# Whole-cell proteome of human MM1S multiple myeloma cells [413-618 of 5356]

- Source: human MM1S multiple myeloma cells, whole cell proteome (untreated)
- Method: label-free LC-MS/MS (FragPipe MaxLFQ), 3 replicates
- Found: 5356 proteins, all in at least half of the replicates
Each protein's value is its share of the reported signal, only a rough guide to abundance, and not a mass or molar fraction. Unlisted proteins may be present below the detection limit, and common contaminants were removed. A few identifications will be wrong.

413. ACAT1 (Acetyl-CoA acetyltransferase, mitochondrial) [P24752] | 0.044%
414. ERP44 (Endoplasmic reticulum resident protein 44) [Q9BS26] | 0.044%
415. ARHGAP1 (Rho GTPase-activating protein 1) [Q07960] | 0.044%
416. CD74 (HLA class II histocompatibility antigen gamma chain) [P04233] | 0.044%
417. LMNB1 (Lamin-B1) [P20700] | 0.043%
418. USP14 (Ubiquitin carboxyl-terminal hydrolase 14) [P54578] | 0.043%
419. NONO (Non-POU domain-containing octamer-binding protein) [Q15233] | 0.043%
420. NAMPT (Nicotinamide phosphoribosyltransferase) [P43490] | 0.043%
421. HNRNPH2 (Heterogeneous nuclear ribonucleoprotein H2) [P55795] | 0.043%
422. CCS (Copper chaperone for superoxide dismutase) [O14618] | 0.043%
423. CAPZA2 (F-actin-capping protein subunit alpha-2) [P47755] | 0.043%
424. MYDGF (Myeloid-derived growth factor) [Q969H8] | 0.043%
425. SPTAN1 (Spectrin alpha chain, non-erythrocytic 1) [Q13813] | 0.043%
426. MPDU1 (Mannose-P-dolichol utilization defect 1 protein) [O75352] | 0.042%
427. PFKL (ATP-dependent 6-phosphofructokinase, liver type) [P17858] | 0.042%
428. NOLC1 (Nucleolar and coiled-body phosphoprotein 1) [Q14978] | 0.042%
429. LRRC59 (Leucine-rich repeat-containing protein 59) [Q96AG4] | 0.042%
430. RPL10 (Large ribosomal subunit protein uL16) [P27635] | 0.042%
431. TLN1 (Talin-1) [Q9Y490] | 0.042%
432. VDAC3 (Non-selective voltage-gated ion channel VDAC3) [Q9Y277] | 0.042%
433. PSMC1 (26S proteasome regulatory subunit 4) [P62191] | 0.042%
434. TRA2B (Transformer-2 protein homolog beta) [P62995] | 0.042%
435. COPE (Coatomer subunit epsilon) [O14579] | 0.042%
436. H1-10 (Histone H1.10) [Q92522] | 0.042%
437. SAR1A (Small COPII coat GTPase SAR1A) [Q9NR31] | 0.042%
438. FMNL1 (Formin-like protein 1) [O95466] | 0.042%
439. PSMD7 (26S proteasome non-ATPase regulatory subunit 7) [P51665] | 0.042%
440. MCM7 (DNA replication licensing factor MCM7) [P33993] | 0.042%
441. ACLY (ATP-citrate synthase) [P53396] | 0.042%
442. CNN2 (Calponin-2) [Q99439] | 0.041%
443. CAPN1 (Calpain-1 catalytic subunit) [P07384] | 0.041%
444. AIMP2 (Aminoacyl tRNA synthase complex-interacting multifunctional protein 2) [Q13155] | 0.041%
445. APRT (Adenine phosphoribosyltransferase) [P07741] | 0.041%
446. DSTN (Destrin) [P60981] | 0.041%
447. COPB1 (Coatomer subunit beta) [P53618] | 0.041%
448. STK26 (Serine/threonine-protein kinase 26) [Q9P289] | 0.041%
449. GATD3B (Putative glutamine amidotransferase-like class 1 domain-containing protein 3B, mitochondrial) [A0A0B4J2D5] | 0.041%
450. ARPC1B (Actin-related protein 2/3 complex subunit 1B) [O15143] | 0.041%
451. NUP210 (Nuclear pore membrane glycoprotein 210) [Q8TEM1] | 0.041%
452. HSPA1A (Heat shock 70 kDa protein 1A) [P0DMV8] | 0.041%
453. NNT (NAD(P) transhydrogenase, mitochondrial) [Q13423] | 0.041%
454. KHSRP (Far upstream element-binding protein 2) [Q92945] | 0.041%
455. RPL35 (Large ribosomal subunit protein uL29) [P42766] | 0.04%
456. SEMA4A (Semaphorin-4A) [Q9H3S1] | 0.04%
457. ELOC (Elongin-C) [Q15369] | 0.04%
458. ST13 (Hsc70-interacting protein) [P50502] | 0.04%
459. FKBP1A (Peptidyl-prolyl cis-trans isomerase FKBP1A) [P62942] | 0.04%
460. AGK (Acylglycerol kinase, mitochondrial) [Q53H12] | 0.04%
461. ACAD9 (Complex I assembly factor ACAD9, mitochondrial) [Q9H845] | 0.04%
462. EIF3A (Eukaryotic translation initiation factor 3 subunit A) [Q14152] | 0.04%
463. PSMA4 (Proteasome subunit alpha type-4) [P25789] | 0.04%
464. MAPRE1 (Microtubule-associated protein RP/EB family member 1) [Q15691] | 0.04%
465. CBR1 (Carbonyl reductase [NADPH] 1) [P16152] | 0.04%
466. PPP1CB (Serine/threonine-protein phosphatase PP1-beta catalytic subunit) [P62140] | 0.04%
467. UMPS (Uridine 5'-monophosphate synthase) [P11172] | 0.04%
468. ILF3 (Interleukin enhancer-binding factor 3) [Q12906] | 0.04%
469. RBM8A (RNA-binding protein 8A) [Q9Y5S9] | 0.039%
470. ASNS (Asparagine synthetase [glutamine-hydrolyzing]) [P08243] | 0.039%
471. AKR1A1 (Aldo-keto reductase family 1 member A1) [P14550] | 0.039%
472. DDX17 (Probable ATP-dependent RNA helicase DDX17) [Q92841] | 0.039%
473. DDX21 (Nucleolar RNA helicase 2) [Q9NR30] | 0.039%
474. PSMD11 (26S proteasome non-ATPase regulatory subunit 11) [O00231] | 0.039%
475. CSE1L (Exportin-2) [P55060] | 0.038%
476. NUDT5 (ADP-sugar pyrophosphatase) [Q9UKK9] | 0.038%
477. RPS23 (Small ribosomal subunit protein uS12) [P62266] | 0.038%
478. HADHA (Trifunctional enzyme subunit alpha, mitochondrial) [P40939] | 0.038%
479. CYRIB (CYFIP-related Rac1 interactor B) [Q9NUQ9] | 0.038%
480. RPL30 (Large ribosomal subunit protein eL30) [P62888] | 0.038%
481. STOML2 (Stomatin-like protein 2, mitochondrial) [Q9UJZ1] | 0.038%
482. PSMD1 (26S proteasome non-ATPase regulatory subunit 1) [Q99460] | 0.038%
483. XPO1 (Exportin-1) [O14980] | 0.038%
484. DAD1 (Dolichyl-diphosphooligosaccharide--protein glycosyltransferase subunit DAD1) [P61803] | 0.038%
485. ANP32B (Acidic leucine-rich nuclear phosphoprotein 32 family member B) [Q92688] | 0.038%
486. SLC1A4 (Neutral amino acid transporter A) [P43007] | 0.037%
487. GLS (Glutaminase kidney isoform, mitochondrial) [O94925] | 0.037%
488. LSM7 (U6 snRNA-associated Sm-like protein LSm7) [Q9UK45] | 0.037%
489. CSK (Tyrosine-protein kinase CSK) [P41240] | 0.037%
490. NPEPPS (Puromycin-sensitive aminopeptidase) [P55786] | 0.037%
491. PSMA6 (Proteasome subunit alpha type-6) [P60900] | 0.037%
492. TARS1 (Threonine--tRNA ligase 1, cytoplasmic) [P26639] | 0.037%
493. GUSB (Beta-glucuronidase) [P08236] | 0.037%
494. GMFG (Glia maturation factor gamma) [O60234] | 0.037%
495. SLC25A4 (ADP/ATP translocase 1) [P12235] | 0.037%
496. HSPH1 (Heat shock protein 105 kDa) [Q92598] | 0.037%
497. DOCK2 (Dedicator of cytokinesis protein 2) [Q92608] | 0.037%
498. COPA (Coatomer subunit alpha) [P53621] | 0.037%
499. CDK1 (Cyclin-dependent kinase 1) [P06493] | 0.037%
500. CLPP (ATP-dependent Clp protease proteolytic subunit, mitochondrial) [Q16740] | 0.037%
501. TRIM28 (Transcription intermediary factor 1-beta) [Q13263] | 0.037%
502. ARL6IP5 (PRA1 family protein 3) [O75915] | 0.037%
503. KHDRBS1 (KH domain-containing, RNA-binding, signal transduction-associated protein 1) [Q07666] | 0.037%
504. RALY (RNA-binding protein Raly) [Q9UKM9] | 0.037%
505. IMMT (MICOS complex subunit MIC60) [Q16891] | 0.037%
506. SPCS3 (Signal peptidase complex subunit 3) [P61009] | 0.037%
507. DNAJB11 (DnaJ homolog subfamily B member 11) [Q9UBS4] | 0.037%
508. MARS1 (Methionine--tRNA ligase, cytoplasmic) [P56192] | 0.036%
509. LONP1 (Lon protease homolog, mitochondrial) [P36776] | 0.036%
510. PRMT1 (Protein arginine N-methyltransferase 1) [Q99873] | 0.036%
511. GNAI2 (Guanine nucleotide-binding protein G(i) subunit alpha-2) [P04899] | 0.036%
512. TMPO (Lamina-associated polypeptide 2, isoform alpha) [P42166] | 0.036%
513. RSL1D1 (Ribosomal L1 domain-containing protein 1) [O76021] | 0.036%
514. RPL38 (Large ribosomal subunit protein eL38) [P63173] | 0.036%
515. GYG1 (Glycogenin-1) [P46976] | 0.036%
516. PSMD3 (26S proteasome non-ATPase regulatory subunit 3) [O43242] | 0.036%
517. DNPH1 (5-hydroxymethyl-dUMP N-hydrolase) [O43598] | 0.036%
518. USP5 (Ubiquitin carboxyl-terminal hydrolase 5) [P45974] | 0.036%
519. PDLIM1 (PDZ and LIM domain protein 1) [O00151] | 0.036%
520. IMPDH2 (Inosine-5'-monophosphate dehydrogenase 2) [P12268] | 0.036%
521. RPL36 (Large ribosomal subunit protein eL36) [Q9Y3U8] | 0.036%
522. TMEM109 (Voltage-gated monoatomic cation channel TMEM109) [Q9BVC6] | 0.036%
523. ALDH18A1 (Delta-1-pyrroline-5-carboxylate synthase) [P54886] | 0.036%
524. MCM5 (DNA replication licensing factor MCM5) [P33992] | 0.036%
525. GNAS (Guanine nucleotide-binding protein G(s) subunit alpha isoforms XLas) [Q5JWF2] | 0.036%
526. NARS1 (Asparagine--tRNA ligase, cytoplasmic) [O43776] | 0.036%
527. PTPA (Serine/threonine-protein phosphatase 2A activator) [Q15257] | 0.036%
528. ABHD11 (sn-1-specific diacylglycerol lipase ABHD11) [Q8NFV4] | 0.036%
529. FEN1 (Flap endonuclease 1) [P39748] | 0.036%
530. UBE2I (SUMO-conjugating enzyme UBC9) [P63279] | 0.036%
531. CDC37 (Hsp90 co-chaperone Cdc37) [Q16543] | 0.035%
532. SRM (Spermidine synthase) [P19623] | 0.035%
533. PGK2 (Phosphoglycerate kinase 2) [P07205] | 0.035%
534. ARCN1 (Coatomer subunit delta) [P48444] | 0.035%
535. SRSF7 (Serine/arginine-rich splicing factor 7) [Q16629] | 0.035%
536. EIF1 (Eukaryotic translation initiation factor 1) [P41567] | 0.035%
537. EIF2S3 (Eukaryotic translation initiation factor 2 subunit 3) [P41091] | 0.035%
538. RPL29 (Large ribosomal subunit protein eL29) [P47914] | 0.035%
539. TPT1 (Translationally-controlled tumor protein) [P13693] | 0.035%
540. RPL28 (Large ribosomal subunit protein eL28) [P46779] | 0.035%
541. GNPDA1 (Glucosamine-6-phosphate deaminase 1) [P46926] | 0.035%
542. HLA-DRA (HLA class II histocompatibility antigen, DR alpha chain) [P01903] | 0.035%
543. GOT2 (Aspartate aminotransferase, mitochondrial) [P00505] | 0.034%
544. SH3BGRL3 (SH3 domain-binding glutamic acid-rich-like protein 3) [Q9H299] | 0.034%
545. TRIM25 (E3 ubiquitin/ISG15 ligase TRIM25) [Q14258] | 0.034%
546. SNRPD2 (Small nuclear ribonucleoprotein Sm D2) [P62316] | 0.034%
547. EIF5B (Eukaryotic translation initiation factor 5B) [O60841] | 0.034%
548. APEX1 (DNA repair nuclease/redox regulator APEX1) [P27695] | 0.034%
549. COX4I1 (Cytochrome c oxidase subunit 4 isoform 1, mitochondrial) [P13073] | 0.034%
550. LAMP1 (Lysosome-associated membrane glycoprotein 1) [P11279] | 0.034%
551. ERH (Enhancer of rudimentary homolog) [P84090] | 0.034%
552. CRYBB1 (Beta-crystallin B1) [P53674] | 0.034%
553. RUVBL2 (RuvB-like 2) [Q9Y230] | 0.034%
554. CALM1 (Calmodulin-1) [P0DP23] | 0.034%
555. SF3B1 (Splicing factor 3B subunit 1) [O75533] | 0.034%
556. EIF4G1 (Eukaryotic translation initiation factor 4 gamma 1) [Q04637] | 0.034%
557. CNPY2 (Protein canopy homolog 2) [Q9Y2B0] | 0.034%
558. BSG (Basigin) [P35613] | 0.034%
559. UQCRC2 (Cytochrome b-c1 complex subunit 2, mitochondrial) [P22695] | 0.034%
560. CARHSP1 (Calcium-regulated heat-stable protein 1) [Q9Y2V2] | 0.034%
561. EBP (3-beta-hydroxysteroid-Delta(8),Delta(7)-isomerase) [Q15125] | 0.034%
562. ARPC5 (Actin-related protein 2/3 complex subunit 5) [O15511] | 0.034%
563. SMAD2 (Mothers against decapentaplegic homolog 2) [Q15796] | 0.034%
564. MRPL12 (Large ribosomal subunit protein bL12m) [P52815] | 0.034%
565. SURF4 (Surfeit locus protein 4) [O15260] | 0.033%
566. TMED2 (Transmembrane emp24 domain-containing protein 2) [Q15363] | 0.033%
567. CORO7 (Coronin-7) [P57737] | 0.033%
568. CDV3 (Protein CDV3 homolog) [Q9UKY7] | 0.033%
569. SEPTIN7 (Septin-7) [Q16181] | 0.033%
570. SNU13 (NHP2-like protein 1) [P55769] | 0.033%
571. PSMC3 (26S proteasome regulatory subunit 6A) [P17980] | 0.033%
572. IRF4 (Interferon regulatory factor 4) [Q15306] | 0.033%
573. LSP1 (Lymphocyte-specific protein 1) [P33241] | 0.033%
574. DLAT (Dihydrolipoyllysine-residue acetyltransferase component of pyruvate dehydrogenase complex, mitochondrial) [P10515] | 0.033%
575. MYO6 (Unconventional myosin-VI) [Q9UM54] | 0.033%
576. ATP1B3 (Sodium/potassium-transporting ATPase subunit beta-3) [P54709] | 0.033%
577. EIF1AX (Eukaryotic translation initiation factor 1A, X-chromosomal) [P47813] | 0.033%
578. BZW2 (eIF5-mimic protein 1) [Q9Y6E2] | 0.033%
579. PCP4 (Calmodulin regulator protein PCP4) [P48539] | 0.033%
580. ATP5MG (ATP synthase F(0) complex subunit g, mitochondrial) [O75964] | 0.033%
581. UFM1 (Ubiquitin-fold modifier 1) [P61960] | 0.032%
582. ECI1 (Enoyl-CoA delta isomerase 1, mitochondrial) [P42126] | 0.032%
583. PSMB3 (Proteasome subunit beta type-3) [P49720] | 0.032%
584. PSMA7 (Proteasome subunit alpha type-7) [O14818] | 0.032%
585. RPA3 (Replication protein A 14 kDa subunit) [P35244] | 0.032%
586. MCM6 (DNA replication licensing factor MCM6) [Q14566] | 0.032%
587. STT3A (Dolichyl-diphosphooligosaccharide--protein glycosyltransferase subunit STT3A) [P46977] | 0.032%
588. RBMX (RNA-binding motif protein, X chromosome) [P38159] | 0.032%
589. CIRBP (Cold-inducible RNA-binding protein) [Q14011] | 0.032%
590. BCAP31 (B-cell receptor-associated protein 31) [P51572] | 0.032%
591. PFDN6 (Prefoldin subunit 6) [O15212] | 0.032%
592. OSBPL8 (Oxysterol-binding protein-related protein 8) [Q9BZF1] | 0.032%
593. RAB8A (Ras-related protein Rab-8A) [P61006] | 0.032%
594. HADHB (Trifunctional enzyme subunit beta, mitochondrial) [P55084] | 0.032%
595. BOLA2 (BolA-like protein 2) [Q9H3K6] | 0.032%
596. EIF3M (Eukaryotic translation initiation factor 3 subunit M) [Q7L2H7] | 0.032%
597. PRPS1 (Ribose-phosphate pyrophosphokinase 1) [P60891] | 0.032%
598. SEC61G (Protein transport protein Sec61 subunit gamma) [P60059] | 0.032%
599. CAPZB (F-actin-capping protein subunit beta) [P47756] | 0.032%
600. SUCLG2 (Succinate--CoA ligase [GDP-forming] subunit beta, mitochondrial) [Q96I99] | 0.032%
601. PSMB4 (Proteasome subunit beta type-4) [P28070] | 0.032%
602. GLRX3 (Glutaredoxin-3) [O76003] | 0.032%
603. GNB1 (Guanine nucleotide-binding protein G(I)/G(S)/G(T) subunit beta-1) [P62873] | 0.032%
604. ALDOC (Fructose-bisphosphate aldolase C) [P09972] | 0.031%
605. ARL8B (ADP-ribosylation factor-like protein 8B) [Q9NVJ2] | 0.031%
606. DKC1 (H/ACA ribonucleoprotein complex subunit DKC1) [O60832] | 0.031%
607. GLUD1 (Glutamate dehydrogenase 1, mitochondrial) [P00367] | 0.031%
608. U2AF1 (Splicing factor U2AF 35 kDa subunit) [Q01081] | 0.031%
609. HSPA4 (Heat shock 70 kDa protein 4) [P34932] | 0.031%
610. ELAVL1 (ELAV-like protein 1) [Q15717] | 0.031%
611. NDUFB10 (NADH dehydrogenase [ubiquinone] 1 beta subcomplex subunit 10) [O96000] | 0.031%
612. TEX2 (Testis-expressed protein 2) [Q8IWB9] | 0.031%
613. SLC3A2 (Amino acid transporter heavy chain SLC3A2) [P08195] | 0.031%
614. SNRPA1 (U2 small nuclear ribonucleoprotein A') [P09661] | 0.031%
615. PSME3 (Proteasome activator complex subunit 3) [P61289] | 0.031%
616. MCM3 (DNA replication licensing factor MCM3) [P25205] | 0.031%
617. HEXB (Beta-hexosaminidase subunit beta) [P07686] | 0.031%
618. PDCD6IP (Programmed cell death 6-interacting protein) [Q8WUM4] | 0.031%